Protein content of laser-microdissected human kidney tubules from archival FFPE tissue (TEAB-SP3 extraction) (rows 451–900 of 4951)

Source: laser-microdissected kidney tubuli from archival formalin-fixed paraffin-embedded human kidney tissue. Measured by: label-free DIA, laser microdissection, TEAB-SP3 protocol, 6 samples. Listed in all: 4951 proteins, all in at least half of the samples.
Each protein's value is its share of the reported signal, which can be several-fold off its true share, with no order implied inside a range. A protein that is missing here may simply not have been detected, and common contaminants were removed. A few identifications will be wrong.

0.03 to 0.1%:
Gene,Protein name
AARS1,"Alanine--tRNA ligase, cytoplasmic"
ACAA1,"3-ketoacyl-CoA thiolase, peroxisomal"
ACAD11,Acyl-CoA dehydrogenase family member 11
ACADS,"Short-chain specific acyl-CoA dehydrogenase, mitochondrial"
ACADVL,"Very long-chain specific acyl-CoA dehydrogenase, mitochondrial"
ACOX2,Peroxisomal acyl-coenzyme A oxidase 2
ACSM2A,"Acyl-coenzyme A synthetase ACSM2A, mitochondrial"
AKAP12,A-kinase anchor protein 12
ALAD,Delta-aminolevulinic acid dehydratase
ALDH1L1,Cytosolic 10-formyltetrahydrofolate dehydrogenase
ANXA11,Annexin A11
ANXA5,Annexin A5
ANXA7,Annexin A7
AOC1,Diamine oxidase [copper-containing]
AP2A1,AP-2 complex subunit alpha-1
APEH,Acylamino-acid-releasing enzyme
AQP1,Aquaporin-1
ATP5PB,"ATP synthase peripheral stalk subunit b, mitochondrial"
CALB1,Calbindin
CCAR2,Cell cycle and apoptosis regulator protein 2
CCT6A,T-complex protein 1 subunit zeta
CCT7,T-complex protein 1 subunit eta
CKAP4,Cytoskeleton-associated protein 4
CLIC4,Chloride intracellular channel protein 4
CLTA,Clathrin light chain A
CLTCL1,Clathrin heavy chain 2
CLU,Clusterin
CLYBL,"Citramalyl-CoA lyase, mitochondrial"
CNN3,Calponin-3
COL4A3,Collagen alpha-3(IV) chain
COPB2,Coatomer subunit beta'
COX5A,"Cytochrome c oxidase subunit 5A, mitochondrial"
CPT2,"Carnitine O-palmitoyltransferase 2, mitochondrial"
CTTN,Src substrate cortactin
CYCS,Cytochrome c
DDOST,Dolichyl-diphosphooligosaccharide--protein glycosyltransferase 48 kDa subunit
DDX3X,ATP-dependent RNA helicase DDX3X
DECR2,"Peroxisomal 2,4-dienoyl-CoA reductase [(3E)-enoyl-CoA-producing]"
DNM2,Dynamin-2
ECI1,"Enoyl-CoA delta isomerase 1, mitochondrial"
EEF1B2,Elongation factor 1-beta
EPHX1,Epoxide hydrolase 1
EPHX2,Bifunctional epoxide hydrolase 2
ETFA,"Electron transfer flavoprotein subunit alpha, mitochondrial"
FN1,Fibronectin
GALK1,Galactokinase
GGACT,Gamma-glutamylaminecyclotransferase
GLDC,"Glycine dehydrogenase (decarboxylating), mitochondrial"
GLS,"Glutaminase kidney isoform, mitochondrial"
GPHN,Gephyrin
GSTP1,Glutathione S-transferase P
HDLBP,Vigilin
HIBADH,"3-hydroxyisobutyrate dehydrogenase, mitochondrial"
HINT2,Adenosine 5'-monophosphoramidase HINT2
HK1,Hexokinase-1
HMOX1,Heme oxygenase 1
HSDL2,Hydroxysteroid dehydrogenase-like protein 2
KIF5B,Kinesin-1 heavy chain
LAD1,Ladinin-1
LAMC1,Laminin subunit gamma-1
LIN7C,Protein lin-7 homolog C
LUM,Lumican
MACROH2A1,Core histone macro-H2A.1
MAP4,Microtubule-associated protein 4
MAT2B,Methionine adenosyltransferase 2 subunit beta
NAP1L4,Nucleosome assembly protein 1-like 4
NAPA,Alpha-soluble NSF attachment protein
NDUFA10,"NADH dehydrogenase [ubiquinone] 1 alpha subcomplex subunit 10, mitochondrial"
NEDD8,Ubiquitin-like protein NEDD8
NIT2,Omega-amidase NIT2
NSFL1C,NSFL1 cofactor p47
NUCB1,Nucleobindin-1
OPLAH,5-oxoprolinase
P0DOX2,Immunoglobulin alpha-2 heavy chain
PARK7,Parkinson disease protein 7
PCBP2,Poly(rC)-binding protein 2
PCK1,"Phosphoenolpyruvate carboxykinase, cytosolic [GTP]"
PGAM1,Phosphoglycerate mutase 1
PGK1,Phosphoglycerate kinase 1
PKP4,Plakophilin-4
POR,NADPH--cytochrome P450 reductase
PRKAR2A,cAMP-dependent protein kinase type II-alpha regulatory subunit
PSMC2,26S proteasome regulatory subunit 7
RABL3,Rab-like protein 3
RAP1B,Ras-related protein Rap-1b
RBP5,Retinol-binding protein 5
RPL13A,Large ribosomal subunit protein uL13
RPL7,Large ribosomal subunit protein uL30
RRBP1,Ribosome-binding protein 1
SACM1L,Phosphatidylinositol-3-phosphatase SAC1
SARDH,"Sarcosine dehydrogenase, mitochondrial"
SARNP,SAP domain-containing ribonucleoprotein
SEPTIN11,Septin-11
SOD2,"Superoxide dismutase [Mn], mitochondrial"
SORD,Sorbitol dehydrogenase
SRSF1,Serine/arginine-rich splicing factor 1
STOML2,"Stomatin-like protein 2, mitochondrial"
TALDO1,Transaldolase
TCP1,T-complex protein 1 subunit alpha
THRAP3,Thyroid hormone receptor-associated protein 3
TNC,Tenascin
TTR,Transthyretin
UBE2M,NEDD8-conjugating enzyme Ubc12
XYLB,Xylulose kinase
YES1,Tyrosine-protein kinase Yes

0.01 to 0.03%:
Gene name,Description
AASS,"Alpha-aminoadipic semialdehyde synthase, mitochondrial"
ABCB1,ATP-dependent translocase ABCB1
ABCD3,ATP-binding cassette sub-family D member 3
ABCE1,ATP-binding cassette sub-family E member 1
ABHD14B,Putative protein-lysine deacylase ABHD14B
ACAD8,"Isobutyryl-CoA dehydrogenase, mitochondrial"
ACAP1,"Arf-GAP with coiled-coil, ANK repeat and PH domain-containing protein 1"
ACE,Angiotensin-converting enzyme
ACIN1,Apoptotic chromatin condensation inducer in the nucleus
ACSL1,Long-chain-fatty-acid--CoA ligase 1
ADD3,Gamma-adducin
ADH5,Alcohol dehydrogenase class-3
AEBP1,Adipocyte enhancer-binding protein 1
AFDN,Afadin
AHNAK,Neuroblast differentiation-associated protein AHNAK
AHSA1,Activator of 90 kDa heat shock protein ATPase homolog 1
AK1,Adenylate kinase isoenzyme 1
ALDH16A1,Aldehyde dehydrogenase family 16 member A1
AMACR,Alpha-methylacyl-CoA racemase
AMBP,Protein AMBP
ANP32A,Acidic leucine-rich nuclear phosphoprotein 32 family member A
ANXA1,Annexin A1
AP1B1,AP-1 complex subunit beta-1
AP2M1,AP-2 complex subunit mu
APOB,Apolipoprotein B-100
APRT,Adenine phosphoribosyltransferase
ARCN1,Coatomer subunit delta
ARG1,Arginase-1
ARHGDIA,Rho GDP-dissociation inhibitor 1
ARPC5,Actin-related protein 2/3 complex subunit 5
ASAH1,Acid ceramidase
ATIC,Bifunctional purine biosynthesis protein ATIC
ATP2A2,Sarcoplasmic/endoplasmic reticulum calcium ATPase 2
ATP5F1C,"ATP synthase F(1) complex subunit gamma, mitochondrial"
ATP5F1D,"ATP synthase F(1) complex subunit delta, mitochondrial"
ATP6V0D1,V-type proton ATPase subunit d 1
ATP6V1C1,V-type proton ATPase subunit C 1
BCAM,Basal cell adhesion molecule
BCAP31,B-cell receptor-associated protein 31
BPHL,Serine hydrolase BPHL
BSG,Basigin
C4B,Complement C4-B
C5,Complement C5
C9,Complement component C9
CANX,Calnexin
CAP1,Adenylyl cyclase-associated protein 1
CAST,Calpastatin
CCDC124,Coiled-coil domain-containing protein 124
CCT2,T-complex protein 1 subunit beta
CDC37,Hsp90 co-chaperone Cdc37
CDC42,Cell division control protein 42 homolog
CDH6,Cadherin-6
CDHR2,Cadherin-related family member 2
CFH,Complement factor H
CGN,Cingulin
CGNL1,Cingulin-like protein 1
CHMP4B,Charged multivesicular body protein 4b
COA3,"Cytochrome c oxidase assembly factor 3 homolog, mitochondrial"
COL12A1,Collagen alpha-1(XII) chain
COL14A1,Collagen alpha-1(XIV) chain
COPG1,Coatomer subunit gamma-1
COQ9,"Ubiquinone biosynthesis protein COQ9, mitochondrial"
CORO1A,Coronin-1A
COTL1,Coactosin-like protein
CPSF6,Cleavage and polyadenylation specificity factor subunit 6
CPT1A,"Carnitine O-palmitoyltransferase 1, liver isoform"
CRAT,Carnitine O-acetyltransferase
CRYAA,Alpha-crystallin A chain
CTNNB1,Catenin beta-1
CTSB,Cathepsin B
CYB5A,Cytochrome b5
CYB5R3,NADH-cytochrome b5 reductase 3
CYC1,"Cytochrome c1, heme protein, mitochondrial"
CYFIP1,Cytoplasmic FMR1-interacting protein 1
CYP4A11,Cytochrome P450 4A11
DAB2,Disabled homolog 2
DBT,"Lipoamide acyltransferase component of branched-chain alpha-keto acid dehydrogenase complex, mitochondrial"
DHRS4,Dehydrogenase/reductase SDR family member 4
DHTKD1,2-oxoadipate dehydrogenase complex component E1
DHX15,ATP-dependent RNA helicase DHX15
DNM1L,Dynamin-1-like protein
DPP7,Dipeptidyl peptidase 2
DYNLRB1,Dynein light chain roadblock-type 1
ECH1,"Delta(3,5)-Delta(2,4)-dienoyl-CoA isomerase, mitochondrial"
ECHDC2,"Enoyl-CoA hydratase domain-containing protein 2, mitochondrial"
EIF3A,Eukaryotic translation initiation factor 3 subunit A
EIF3CL/EIF3C,Eukaryotic translation initiation factor 3 subunit C-like protein
EIF4B,Eukaryotic translation initiation factor 4B
EIF4H,Eukaryotic translation initiation factor 4H
ENPEP,Glutamyl aminopeptidase
EPRS1,Bifunctional glutamate/proline--tRNA ligase
EPS8L2,Epidermal growth factor receptor kinase substrate 8-like protein 2
ETHE1,"Persulfide dioxygenase ETHE1, mitochondrial"
F9,Coagulation factor IX
FAM120A,Constitutive coactivator of PPAR-gamma-like protein 1
FAM151A,Protein FAM151A
FARP1,"FERM, ARHGEF and pleckstrin domain-containing protein 1"
FASN,Fatty acid synthase
FBL,rRNA 2'-O-methyltransferase fibrillarin
FBP1,"Fructose-1,6-bisphosphatase 1"
FKBP2,Peptidyl-prolyl cis-trans isomerase FKBP2
FKBP4,Peptidyl-prolyl cis-trans isomerase FKBP4
FN3K,Fructosamine-3-kinase
FOLH1/FOLH1B,Glutamate carboxypeptidase 2
FREM2,FRAS1-related extracellular matrix protein 2
FSCN1,Fascin
FTH1,Ferritin heavy chain
G6PD,Glucose-6-phosphate 1-dehydrogenase
GALM,Galactose mutarotase
GATD3,"Glutamine amidotransferase-like class 1 domain-containing protein 3, mitochondrial"
GCN1,Stalled ribosome sensor GCN1
GDA,Guanine deaminase
GDI2,Rab GDP dissociation inhibitor beta
GFM1,"Elongation factor G, mitochondrial"
GFUS,GDP-L-fucose synthase
GHDC,GH3 domain-containing protein
GMPPA,Mannose-1-phosphate guanylyltransferase regulatory subunit alpha
GNB1,Guanine nucleotide-binding protein G(I)/G(S)/G(T) subunit beta-1
GNS,N-acetylglucosamine-6-sulfatase
GPX3,Glutathione peroxidase 3
GSN,Gelsolin
GSS,Glutathione synthetase
H1-10,Histone H1.10
HAO2,2-Hydroxyacid oxidase 2
HBG1,Hemoglobin subunit gamma-1
HDGFL2,Hepatoma-derived growth factor-related protein 2
HEXB,Beta-hexosaminidase subunit beta
HKDC1,Hexokinase HKDC1
HMGCL,"Hydroxymethylglutaryl-CoA lyase, mitochondrial"
HNRNPD,Heterogeneous nuclear ribonucleoprotein D0
HNRNPH3,Heterogeneous nuclear ribonucleoprotein H3
HNRNPL,Heterogeneous nuclear ribonucleoprotein L
HNRNPR,Heterogeneous nuclear ribonucleoprotein R
HPD,4-hydroxyphenylpyruvate dioxygenase
HS1BP3,HCLS1-binding protein 3
HSD17B10,3-hydroxyacyl-CoA dehydrogenase type-2
HSPA12A,Heat shock 70 kDa protein 12A
HSPA4,Heat shock 70 kDa protein 4
HUWE1,E3 ubiquitin-protein ligase HUWE1
IARS2,"Isoleucine--tRNA ligase, mitochondrial"
IDH1,Isocitrate dehydrogenase [NADP] cytoplasmic
IGHA1,Immunoglobulin heavy constant alpha 1
IGLL5,Immunoglobulin lambda-like polypeptide 5
ILF2,Interleukin enhancer-binding factor 2
ILF3,Interleukin enhancer-binding factor 3
IMPDH2,Inosine-5'-monophosphate dehydrogenase 2
IQGAP2,Ras GTPase-activating-like protein IQGAP2
ITGA1,Integrin alpha-1
JCHAIN,Immunoglobulin J chain
KHDRBS1,"KH domain-containing, RNA-binding, signal transduction-associated protein 1"
KHK,Ketohexokinase
KIAA1217,Sickle tail protein homolog
KIF13B,Kinesin-like protein KIF13B
KRT7,"Keratin, type II cytoskeletal 7"
KTN1,Kinectin
LAMB1,Laminin subunit beta-1
LAMP1,Lysosome-associated membrane glycoprotein 1
LANCL1,Glutathione S-transferase LANCL1
LARS2,"Leucine--tRNA ligase, mitochondrial"
LDHD,"Probable D-lactate dehydrogenase, mitochondrial"
LHPP,Phospholysine phosphohistidine inorganic pyrophosphate phosphatase
LIMA1,LIM domain and actin-binding protein 1
LLGL2,LLGL scribble cell polarity complex component 2
LMO7,LIM domain only protein 7
LPP,Lipoma-preferred partner
LRPPRC,"Leucine-rich PPR motif-containing protein, mitochondrial"
LYPLA1,Acyl-protein thioesterase 1
MACF1,"Microtubule-actin cross-linking factor 1, isoforms 1/2/3/4/5"
MAOB,Amine oxidase [flavin-containing] B
MAPK1,Mitogen-activated protein kinase 1
MISP3,Uncharacterized protein MISP3
MOGS,Mannosyl-oligosaccharide glucosidase
MRI1,Methylthioribose-1-phosphate isomerase
MTARC2,Mitochondrial amidoxime reducing component 2
MTCH2,Mitochondrial carrier homolog 2
MTDH,Protein LYRIC
MYH14,Myosin-14
MYL9,Myosin regulatory light polypeptide 9
MYLK,"Myosin light chain kinase, smooth muscle"
NAGK,N-acetyl-D-glucosamine kinase
NARS1,"Asparagine--tRNA ligase, cytoplasmic"
NDUFA13,NADH dehydrogenase [ubiquinone] 1 alpha subcomplex subunit 13
NDUFA7,NADH dehydrogenase [ubiquinone] 1 alpha subcomplex subunit 7
NDUFA9,"NADH dehydrogenase [ubiquinone] 1 alpha subcomplex subunit 9, mitochondrial"
NDUFB10,NADH dehydrogenase [ubiquinone] 1 beta subcomplex subunit 10
NDUFB8,"NADH dehydrogenase [ubiquinone] 1 beta subcomplex subunit 8, mitochondrial"
NDUFV2,"NADH dehydrogenase [ubiquinone] flavoprotein 2, mitochondrial"
NID2,Nidogen-2
NIPSNAP1,Protein NipSnap homolog 1
NIT1,Deaminated glutathione amidase
NME2,Nucleoside diphosphate kinase B
NOP56,Nucleolar protein 56
NPEPPS,Puromycin-sensitive aminopeptidase
NPM1,Nucleophosmin
NPNT,Nephronectin
NRAS,GTPase NRas
NSF,Vesicle-fusing ATPase
NUDC,Nuclear migration protein nudC
NUMA1,Nuclear mitotic apparatus protein 1
OAT,"Ornithine aminotransferase, mitochondrial"
OLA1,Obg-like ATPase 1
OPA1,"Dynamin-like GTPase OPA1, mitochondrial"
PALM2AKAP2,PALM2-AKAP2 fusion protein
PARVA,Alpha-parvin
PBLD,Phenazine biosynthesis-like domain-containing protein
PCBP1,Poly(rC)-binding protein 1
PCMT1,Protein-L-isoaspartate(D-aspartate) O-methyltransferase
PCYT2,Ethanolamine-phosphate cytidylyltransferase
PDHX,"Pyruvate dehydrogenase protein X component, mitochondrial"
PDLIM1,PDZ and LIM domain protein 1
PDZK1IP1,PDZK1-interacting protein 1
PEPD,Xaa-Pro dipeptidase
PFN1,Profilin-1
PFN2,Profilin-2
PGLS,6-phosphogluconolactonase
PGM1,Phosphoglucomutase-1
PKP1,Plakophilin-1
PLEKHA6,Pleckstrin homology domain-containing family A member 6
PLEKHA7,Pleckstrin homology domain-containing family A member 7
PLG,Plasminogen
PNPO,Pyridoxine-5'-phosphate oxidase
PNPT1,"Polyribonucleotide nucleotidyltransferase 1, mitochondrial"
PPL,Periplakin
PPP1R12A,Protein phosphatase 1 regulatory subunit 12A
PPP1R7,Protein phosphatase 1 regulatory subunit 7
PPP2R1A,Serine/threonine-protein phosphatase 2A 65 kDa regulatory subunit A alpha isoform
PRDX5,"Peroxiredoxin-5, mitochondrial"
PRKCSH,Glucosidase 2 subunit beta
PRODH,"Proline dehydrogenase 1, mitochondrial"
PRODH2,Hydroxyproline dehydrogenase
PRPF19,Pre-mRNA-processing factor 19
PSAT1,Phosphoserine aminotransferase
PSMA2,Proteasome subunit alpha type-2
PSMA5,Proteasome subunit alpha type-5
PSMC1,26S proteasome regulatory subunit 4
PSMC4,26S proteasome regulatory subunit 6B
PSMD1,26S proteasome non-ATPase regulatory subunit 1
PSMD2,26S proteasome non-ATPase regulatory subunit 2
PSMD9,26S proteasome non-ATPase regulatory subunit 9
PTBP1,Polypyrimidine tract-binding protein 1
PTGES3,Prostaglandin E synthase 3
PTMS,Parathymosin
PTPN23,Tyrosine-protein phosphatase non-receptor type 23
PURA,Transcriptional activator protein Pur-alpha
PYGB,"Glycogen phosphorylase, brain form"
PYGL,"Glycogen phosphorylase, liver form"
QARS1,Glutamine--tRNA ligase
QPRT,Nicotinate-nucleotide pyrophosphorylase [carboxylating]
RAB14,Ras-related protein Rab-14
RAB18,Ras-related protein Rab-18
RAB5B,Ras-related protein Rab-5B
RAB5C,Ras-related protein Rab-5C
RAB6A,Ras-related protein Rab-6A
RABGAP1,Rab GTPase-activating protein 1
RAC1,Ras-related C3 botulinum toxin substrate 1
RARS1,"Arginine--tRNA ligase, cytoplasmic"
RPL11,Large ribosomal subunit protein uL5
RPL14,Large ribosomal subunit protein eL14
RPL23A,Large ribosomal subunit protein uL23
RPL28,Large ribosomal subunit protein eL28
RPL29,Large ribosomal subunit protein eL29
RPL34,Large ribosomal subunit protein eL34
RPL35A,Large ribosomal subunit protein eL33
RPL9,Large ribosomal subunit protein uL6
RPN1,Dolichyl-diphosphooligosaccharide--protein glycosyltransferase subunit 1
RPS13,Small ribosomal subunit protein uS15
RPS2,Small ribosomal subunit protein uS5
RPS3A,Small ribosomal subunit protein eS1
RPS8,Small ribosomal subunit protein eS8
RRAS2,Ras-related protein R-Ras2
RTCB,RNA-splicing ligase RtcB homolog
RUVBL1,RuvB-like 1
S100A11,Protein S100-A11
SARS2,"Serine--tRNA ligase, mitochondrial"
SCCPDH,Saccharopine dehydrogenase-like oxidoreductase
SCRIB,Protein scribble homolog
SEC16A,Protein transport protein Sec16A
SEC22B,Vesicle-trafficking protein SEC22b
SEC24C,Protein transport protein Sec24C
SEC31A,Protein transport protein Sec31A
SEPHS2,"Selenide, water dikinase 2"
SERPINA3,Alpha-1-antichymotrypsin
SF3B2,Splicing factor 3B subunit 2
SFXN2,Sideroflexin-2
SFXN3,Sideroflexin-3
SIAE,Sialate O-acetylesterase
SKIC3,Superkiller complex protein 3
SLC25A1,"Tricarboxylate transport protein, mitochondrial"
SLC25A10,Mitochondrial dicarboxylate carrier
SLC25A12,"Electrogenic aspartate/glutamate antiporter SLC25A12, mitochondrial"
SLC25A13,"Electrogenic aspartate/glutamate antiporter SLC25A13, mitochondrial"
SLC25A3,Solute carrier family 25 member 3
SLC25A6,ADP/ATP translocase 3
SNRPD3,Small nuclear ribonucleoprotein Sm D3
SNTB2,Beta-2-syntrophin
SNX2,Sorting nexin-2
SNX3,Sorting nexin-3
SNX5,Sorting nexin-5
SORBS1,Sorbin and SH3 domain-containing protein 1
SORBS2,Sorbin and SH3 domain-containing protein 2
SPAG9,C-Jun-amino-terminal kinase-interacting protein 4
SPTBN2,"Spectrin beta chain, non-erythrocytic 2"
SQOR,"Sulfide:quinone oxidoreductase, mitochondrial"
SRI,Sorcin
SRRM2,Serine/arginine repetitive matrix protein 2
SSR4,Translocon-associated protein subunit delta
ST13,Hsc70-interacting protein
SUMF2,Inactive C-alpha-formylglycine-generating enzyme 2
SWAP70,Switch-associated protein 70
TARS2,"Threonine--tRNA ligase, mitochondrial"
TBCA,Tubulin-specific chaperone A
TFAM,"Transcription factor A, mitochondrial"
TLN2,Talin-2
TMOD3,Tropomodulin-3
TMPO,"Lamina-associated polypeptide 2, isoform alpha"
TMX1,Thioredoxin-related transmembrane protein 1
TNKS1BP1,182 kDa tankyrase-1-binding protein
TNPO1,Transportin-1
TNXB,Tenascin-X
TPR,Nucleoprotein TPR
TRAP1,"Heat shock protein 75 kDa, mitochondrial"
TTC38,Tetratricopeptide repeat protein 38
TXNDC17,Thioredoxin domain-containing protein 17
TXNDC5,Thioredoxin domain-containing protein 5
UBE2N,Ubiquitin-conjugating enzyme E2 N
UFL1,E3 UFM1-protein ligase 1
UGDH,UDP-glucose 6-dehydrogenase
UGGT1,UDP-glucose:glycoprotein glucosyltransferase 1
UGP2,UTP--glucose-1-phosphate uridylyltransferase
UGT1A9,UDP-glucuronosyltransferase 1A9
UGT2B7,UDP-glucuronosyltransferase 2B7
UPF1,Regulator of nonsense transcripts 1
UQCRB,Cytochrome b-c1 complex subunit 7
UQCRC2,"Cytochrome b-c1 complex subunit 2, mitochondrial"
USP5,Ubiquitin carboxyl-terminal hydrolase 5
UTRN,Utrophin
VPS35,Vacuolar protein sorting-associated protein 35
VPS36,Vacuolar protein-sorting-associated protein 36
WASF2,Actin-binding protein WASF2
YWHAB,14-3-3 protein beta/alpha
YWHAH,14-3-3 protein eta
YWHAQ,14-3-3 protein theta
ZC3HAV1,Zinc finger CCCH-type antiviral protein 1
ZFYVE19,Abscission/NoCut checkpoint regulator
ZNF148,Zinc finger protein 148